Bos taurus ESD (S-formylglutathione hydrolase)

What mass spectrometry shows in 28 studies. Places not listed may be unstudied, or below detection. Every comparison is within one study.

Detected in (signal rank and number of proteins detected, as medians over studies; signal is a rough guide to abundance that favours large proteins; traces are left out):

• submandibular gland; rank 110 of 3100 (1 study)
• liver; rank 58 of 720 (1 study)
• rumen wall; rank 75 of 560 (1 study)
• kidney; rank 330 of 5200 (1 study)
• arcuate nucleus; rank 310 of 4300 (1 study)
• anterior pituitary; rank 290 of 3800 (1 study)
• vitreous humor; rank 220 of 1200 (1 study)
• 4-6 cell embryo; rank 280 of 1600 (1 study)
• rumen epithelium; rank 410 of 3000 (1 study)
• oocytes; rank 200 of 700 (2 studies, 170 to 240)
• 8-12 cell embryo; rank 320 of 1600 (1 study)
• longissimus thoracis muscle; rank 240 of 600 (1 study)
• blastocyst; rank 450 of 2200 (2 studies, 310 to 600)
• embryo; rank 420 of 1700 (1 study)
• skeletal muscle; rank 250 of 590 (2 studies, 170 to 330)
• corpus luteum; rank 550 of 1700 (1 study)
• cerebral cortex; rank 500 of 1200 (1 study)
• granulosa cells; rank 1000 of 4100 (1 study)
• testis; rank 1100 of 4400 (1 study)
• sperm; rank 760 of 2100 (2 studies, 620 to 890)
• milk somatic cells; rank 700 of 1500 (1 study)
• myoblasts; rank 1700 of 4800 (1 study)
• cumulus cells; rank 1200 of 2100 (1 study)
• MDBK cells (Bos taurus with Caprine alphaherpesvirus 1); rank 2000 of 3100 (1 study)
• MDBK cells; rank 2100 of 3100 (1 study)

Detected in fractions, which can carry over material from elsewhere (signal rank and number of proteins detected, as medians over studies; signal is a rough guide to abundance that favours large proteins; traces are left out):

• lens cortex, soluble fraction; rank 110 of 710 (1 study)
• vitreous humor, extracellular vesicles; rank 190 of 970 (1 study)
• lens cortex, insoluble fraction; rank 180 of 800 (1 study)
• rod outer segments, membranes; rank 370 of 2900 (1 study)

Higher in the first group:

• small extracellular vesicles isolated by ultracentrifugation from foetal bovine serum | heat inactivation after EV depletion vs no heat inactivation | 2.3× (n=3)
• small extracellular vesicles isolated by ultracentrifugation from foetal bovine serum | heat inactivation after EV depletion vs heat inactivation before EV depletion | 1.9× (n=3)

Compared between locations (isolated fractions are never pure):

• insoluble fraction of lens cortex fiber cells from bovine lenses | outer cortex region 2 vs inner cortex | 2.3× lower (n=4)